GRPEL1 GrpE protein homolog in Felis catus

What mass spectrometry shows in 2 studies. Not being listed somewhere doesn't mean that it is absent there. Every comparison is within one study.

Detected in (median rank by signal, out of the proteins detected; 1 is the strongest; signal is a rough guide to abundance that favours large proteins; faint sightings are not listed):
- oocytes  rank 640 of 3200 (1 study)
- renal cortex  rank 820 of 2600 (1 study)
- renal medulla  rank 1000 of 2400 (1 study)